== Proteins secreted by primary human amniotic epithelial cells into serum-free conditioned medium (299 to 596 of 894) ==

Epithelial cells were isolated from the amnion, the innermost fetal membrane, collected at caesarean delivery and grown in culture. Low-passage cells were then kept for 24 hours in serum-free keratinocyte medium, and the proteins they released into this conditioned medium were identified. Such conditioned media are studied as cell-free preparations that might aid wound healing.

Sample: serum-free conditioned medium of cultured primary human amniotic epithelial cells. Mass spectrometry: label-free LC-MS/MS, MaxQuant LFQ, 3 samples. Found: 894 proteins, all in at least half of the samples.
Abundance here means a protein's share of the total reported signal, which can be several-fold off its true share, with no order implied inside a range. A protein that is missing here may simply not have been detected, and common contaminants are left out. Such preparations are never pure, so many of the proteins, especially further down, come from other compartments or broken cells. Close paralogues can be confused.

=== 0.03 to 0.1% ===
Gene	Accession	Known location
ACO2	Q99798	mitochondrion
ATP6V1A	P38606	cytoplasm and cytosol
BLVRB	P30043	cytoplasm
CAPG	P40121	nucleus and cytoplasm
CNPY2	Q9Y2B0	endoplasmic reticulum
COL7A1	Q02388	secreted and extracellular space
COMP	P49747	secreted and extracellular space
CSRP1	P21291	nucleus
CTSZ	Q9UBR2	lysosome
CUL4B	Q13620	cytoplasm and nucleus
DCN	P07585	secreted and extracellular space
DLST	P36957	mitochondrion and nucleus
ERP29	P30040	endoplasmic reticulum and melanosome
FAM3C	Q92520	secreted and cytoplasmic vesicle
HARS1	P12081	cytoplasm
HMGB1	P09429	nucleus and chromosome
IGFBP4	P22692	secreted
MAP1B	P46821	cytoplasm and cytoskeleton
MYL12A/MYL12B	P19105	
PCBP1	Q15365	nucleus and cytoplasm
PLD3	Q8IV08	endoplasmic reticulum and lysosome
PSMC2	P35998	cytoplasm
RAB3A	P20336	cytoplasm and cytosol
RPLP2	P05387	
SEPTIN7	Q16181	cytoplasm and chromosome
TAGLN3	Q9UI15	
TPT1	P13693	cytoplasm
UBE2V2	Q15819	
UGP2	Q16851	cytoplasm

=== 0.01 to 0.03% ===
Gene	Accession	Known location
ACLY	P53396	cytoplasm and cytosol
ACTR2	P61160	cytoplasm and cytoskeleton
ADAM10	O14672	cell membrane and Golgi
ADAM9	Q13443	cell membrane and secreted
ADH5	P11766	cytoplasm
AK1	P00568	cytoplasm
ALDH7A1	P49419	cytoplasm and cytosol
ANP32E	Q9BTT0	cytoplasm and nucleus
ANXA4	P09525	zymogen granule membrane
ANXA6	P08133	cytoplasm and melanosome
AOC3/AOC2	Q16853	cell membrane
AP2B1	P63010	cell membrane and membrane
APOE	P02649	secreted and extracellular space
ARCN1	P48444	cytoplasm and Golgi
ARPC3	O15145	cytoplasm and cytoskeleton
ARPC4	P59998	cytoplasm and cytoskeleton
ASAH1	Q13510	lysosome and secreted
ATIC	P31939	cytoplasm and cytosol
ATP5F1A	P25705	mitochondrion and cell membrane
ATP5F1D	P30049	mitochondrion
ATP6AP1	Q15904	endoplasmic reticulum and cytoplasmic vesicle
ATP6V1C1	P21283	cytoplasmic vesicle and secretory vesicle
ATP6V1E1	P36543	apical cell membrane and cytoplasmic vesicle
B4GALT1	P15291	Golgi and cell membrane
B4GALT4	O60513	Golgi and secreted
BDH2	Q9BUT1	cytoplasm
BGN	P21810	secreted and extracellular space
C4B/C4A	P0C0L5	secreted and synapse
CA2	P00918	cytoplasm and cell membrane
CADPS	Q9ULU8	synapse and cytoplasmic vesicle
CALD1	Q05682	cytoplasm and cytoskeleton
CAND1	Q86VP6	cytoplasm and nucleus
CAPZA1	P52907	cytoplasm and cytoskeleton
CAPZB	P47756	cytoplasm and cytoskeleton
CAT	P04040	peroxisome
CBX3	Q13185	nucleus
CCN2	P29279	secreted and extracellular space
CCT3	P49368	cytoplasm
CCT4	P50991	cytoplasm and melanosome
CCT5	P48643	cytoplasm and cytoskeleton
CCT6A	P40227	cytoplasm
CCT7	Q99832	cytoplasm
CD109	Q6YHK3	cell membrane
CD59	P13987	cell membrane and secreted
CDC37	Q16543	cytoplasm
CLIC4	Q9Y696	cytoplasm and cytoskeleton
CLTB	P09497	cytoplasmic vesicle membrane and membrane
COL14A1	Q05707	secreted and extracellular space
COPA	P53621	cytoplasm and Golgi
COPS4	Q9BT78	cytoplasm and nucleus
COTL1	Q14019	cytoplasm and cytoskeleton
CRABP1	P29762	cytoplasm
CRK	P46108	cytoplasm and cell membrane
CRKL	P46109	
CS	O75390	mitochondrion
CSTB	P04080	cytoplasm and nucleus
CTSC	P53634	lysosome
CTSL	P07711	lysosome and apical cell membrane
CUTA	O60888	
CZIB	Q9NWV4	
DCTN2	Q13561	cytoplasm and cytoskeleton
DDAH2	O95865	cytoplasm and mitochondrion
DLAT	P10515	mitochondrion
DLD	P09622	mitochondrion and nucleus
DYNC1H1	Q14204	cytoplasm and cytoskeleton
DYNLL2/DYNLL1	Q96FJ2	cytoplasm and cytoskeleton
EEF1A2	Q05639	endoplasmic reticulum
EEF1D	P29692	nucleus
EFEMP1	Q12805	secreted and extracellular space
EFHD2	Q96C19	membrane raft
EIF3C/EIF3CL	Q99613	cytoplasm
EIF3J	O75822	cytoplasm
EIF4A1	P60842	cytoplasm and perinuclear region
ELOC	Q15369	nucleus
ERP44	Q9BS26	endoplasmic reticulum
F11/KLKB1	P03951	secreted
FABP3	P05413	cytoplasm
FCGBP	Q9Y6R7	secreted
FDPS	P14324	cytoplasm
FERMT2	Q96AC1	cytoplasm and cell cortex
FH	P07954	mitochondrion and cytoplasm
FKBP3	Q00688	nucleus
FKBP4	Q02790	cytoplasm and cytosol
FLNC	Q14315	cytoplasm and membrane
FMOD	Q06828	secreted and extracellular space
FSTL3	O95633	secreted and nucleus
FUBP1	Q96AE4	nucleus
FUCA1	P04066	lysosome
G6PD	P11413	cytoplasm and cytosol
GLUD1/GLUD2	P00367	mitochondrion and endoplasmic reticulum
GM2A	P17900	lysosome
GMPPB	Q9Y5P6	cytoplasm
GNB2	P62879	cytoplasm and perinuclear region
GNS	P15586	lysosome
GOLM1	Q8NBJ4	Golgi
GOT1	P17174	cytoplasm
GOT2	P00505	mitochondrion and cell membrane
GPX3	P22352	secreted
GSS	P48637	
HEXA	P06865	lysosome
HEXB	P07686	lysosome and cytoplasmic vesicle
HK1	P19367	mitochondrion and cytoplasm
HNRNPC	P07910	nucleus
HNRNPU	Q00839	nucleus and chromosome
HPRT1	P00492	cytoplasm
HSPA13	P48723	microsome and endoplasmic reticulum
IDH1	O75874	cytoplasm and cytosol
ILF2	Q12905	nucleus and nucleolus
KCTD12	Q96CX2	presynaptic cell membrane and postsynaptic cell membrane
KRT18	P05783	nucleus and cytoplasm
KRT19	P08727	
LANCL1	O43813	cytoplasm and cell membrane
LAP3	P28838	cytoplasm
LASP1	Q14847	cytoplasm and cell cortex
LGALS3	P17931	cytoplasm and nucleus
LZIC	Q8WZA0	
LZTFL1	Q9NQ48	cytoplasm
MAN2A1	Q16706	Golgi
MANBA	O00462	lysosome
MANF	P55145	secreted and endoplasmic reticulum
MAP1LC3A	Q9H492	cytoplasmic vesicle and autophagosome membrane
MAPK1	P28482	cytoplasm and cytoskeleton
MAPRE1	Q15691	cytoplasm and cytoskeleton
MCTP2	Q6DN12	membrane
MESD	Q14696	endoplasmic reticulum
MFGE8	Q08431	membrane and secreted
MSRA	Q9UJ68	mitochondrion and cytoplasm
MTAP	Q13126	cytoplasm and nucleus
MTPN	P58546	cytoplasm and nucleus
MYLK	Q15746	cytoplasm and cell projection
NACA	Q13765	cytoplasm and nucleus
NAP1L1	P55209	nucleus and melanosome
NAXE	Q8NCW5	mitochondrion and secreted
NEDD8	Q15843	nucleus
NUCB2	P80303	Golgi and membrane
NUCKS1	Q9H1E3	nucleus and chromosome
NUDC	Q9Y266	cytoplasm and cytoskeleton
OTUB1	Q96FW1	cytoplasm
PA2G4	Q9UQ80	cytoplasm and nucleus
PABPC1	P11940	cytoplasm and stress granule
PAFAH1B1	P43034	cytoplasm and cytoskeleton
PAFAH1B3	Q15102	cytoplasm
PAICS	P22234	
PAM	P19021	cytoplasmic vesicle and secretory vesicle membrane
PCBP2	Q15366	nucleus and cytoplasm
PCSK1N	Q9UHG2	secreted and Golgi
PCSK2	P16519	cytoplasmic vesicle and secretory vesicle
PDCD6IP	Q8WUM4	cytoplasm and cytosol
PDLIM1	O00151	cytoplasm and cytoskeleton
PFDN2	Q9UHV9	nucleus and cytoplasm
PFKP	Q01813	cytoplasm
PFN2	P35080	cytoplasm and cytoskeleton
PGM2	Q96G03	cytoplasm and cytosol
PGM3	O95394	
PITHD1	Q9GZP4	cytoplasm
PLBD2	Q8NHP8	lysosome
PLEC	Q15149	cytoplasm and cytoskeleton
PPA1	Q15181	cytoplasm
PPID	Q08752	cytoplasm and nucleus
PPIL1	Q9Y3C6	nucleus
PPP1CA/PPP1CC	P62136	cytoplasm and nucleus
PPP1R7	Q15435	nucleus
PPP2R1A	P30153	cytoplasm and nucleus
PRKAR1A	P10644	cell membrane
PRKCSH	P14314	endoplasmic reticulum
PRMT1	Q99873	nucleus and nucleoplasm
PSMA2	P25787	cytoplasm and nucleus
PSMB2	P49721	cytoplasm and nucleus
PSMB5	P28074	cytoplasm and nucleus
PSMB6	P28072	cytoplasm and nucleus
PSMC3	P17980	cytoplasm and nucleus
PSMD11	O00231	nucleus and cytoplasm
PSMD13	Q9UNM6	
PSMD2	Q13200	
PTBP1	P26599	nucleus
PYGL	P06737	cytoplasm and cytosol
PYROXD2	Q8N2H3	mitochondrion
QPCT	Q16769	secreted
RAB14	P61106	recycling endosome and early endosome membrane
RAB7A	P51149	cytoplasmic vesicle and phagosome membrane
RAC1/RAC3/RAC2	P63000	cell membrane and melanosome
RACK1	P63244	cell membrane and cytoplasm
RAP1B/RAP1BL	P61224	cell membrane and cytoplasm
RBMX/RBMXL1/RBMXL2	P38159	nucleus
RCN1	Q15293	endoplasmic reticulum
RCN3	Q96D15	endoplasmic reticulum
RDX	P35241	cell membrane and cytoplasm
REXO2	Q9Y3B8	mitochondrion and cytoplasm
RIDA	P52758	cytoplasm and nucleus
RNH1	P13489	cytoplasm and nucleus
RPL10A	P62906	cytoplasm
RPL12	P30050	cytoplasm
RPL18	Q07020	cytoplasm and cytosol
RPLP0/RPLP0P6	P05388	nucleus and cytoplasm
RPS18	P62269	cytoplasm
RPS20	P60866	cytoplasm
RPS4X	P62701	cytoplasm and nucleus
RPS9	P46781	cytoplasm and nucleus
RPSA	P08865	cell membrane and cytoplasm
RSU1	Q15404	
S100A10	P60903	
S100B	P04271	cytoplasm and nucleus
SARS1	P49591	cytoplasm and nucleus
SCRN2	Q96FV2	
SEMA7A	O75326	cell membrane
SEPTIN11	Q9NVA2	cytoplasm and cytoskeleton
SERPINB5	P36952	secreted and extracellular space
SERPINI1	Q99574	secreted and cytoplasmic vesicle
SH3BGRL	O75368	cytoplasm and cytosol
SKP1	P63208	
SMS	P52788	
SND1	Q7KZF4	cytoplasm and nucleus
STC1	P52823	secreted
STRAP	Q9Y3F4	cytoplasm and nucleus
SUB1	P53999	nucleus
SUMO3/SUMO4	P55854	cytoplasm and nucleus
SYNCRIP	O60506	cytoplasm and microsome
TARS1	P26639	cytoplasm
TCP1	P17987	cytoplasm and cytosol
TES	Q9UGI8	cytoplasm and cell junction
TIMM8A	O60220	mitochondrion
TIMP3	P35625	secreted and extracellular space
TKFC	Q3LXA3	
TOLLIP	Q9H0E2	cytoplasm and endosome
TPD52	P55327	
TPD52L2	O43399	
TPP1	O14773	lysosome and melanosome
TPR	P12270	nucleus and nuclear pore complex
TSN	Q15631	cytoplasm and nucleus
TXN2	Q99757	mitochondrion
TXNDC12	O95881	endoplasmic reticulum
TXNDC5	Q8NBS9	endoplasmic reticulum
TXNRD1	Q16881	cytoplasm and nucleus
UBE2I	P63279	nucleus and cytoplasm
UBE2L3/UBE2L5	P68036	nucleus and cytoplasm
UBQLN1	Q9UMX0	cytoplasm and nucleus
UCHL3	P15374	cytoplasm
UFM1	P61960	nucleus and cytoplasm
USP14	P54578	cytoplasm and cell membrane
VAMP2/VAMP3	P63027	cytoplasmic vesicle and secretory vesicle
VCAN	P13611	secreted and extracellular space

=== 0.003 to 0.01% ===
Symbol	Accession	Known location
ABHD14B	Q96IU4	cytoplasm and nucleus
AIMP1	Q12904	nucleus and cytoplasm
ALCAM	Q13740	cell membrane and cell projection
ATP1A1	P05023	cell membrane and basolateral cell membrane
CALB2	P22676	synapse and cell projection
CAPN2	P17655	cytoplasm and cell membrane
COPB1	P53618	cytoplasm and Golgi
CORO1C	Q9ULV4	cell membrane and cell projection
DARS1	P14868	cytoplasm and cytosol
DES	P17661	cytoplasm and myofibril
EIF3B	P55884	cytoplasm and stress granule
EIF6	P56537	cytoplasm and nucleus
ERO1A	Q96HE7	endoplasmic reticulum and Golgi
GNAS	P63092	cell membrane
HAGH	Q16775	mitochondrion and cytoplasm
HIBADH	P31937	mitochondrion
HINT1	P49773	cytoplasm and nucleus
KRT7	P08729	cytoplasm
LRP1	Q07954	cell membrane and membrane
LSM8	O95777	nucleus
PAFAH1B2	P68402	cytoplasm
PSMC1	P62191	cytoplasm and nucleus
PSMD6	Q15008	
RNPEP	Q9H4A4	secreted
SEPTIN9	Q9UHD8	cytoplasm and cytoskeleton
SGTA	O43765	cytoplasm and nucleus
SSB	P05455	nucleus
VPS35	Q96QK1	cytoplasm and membrane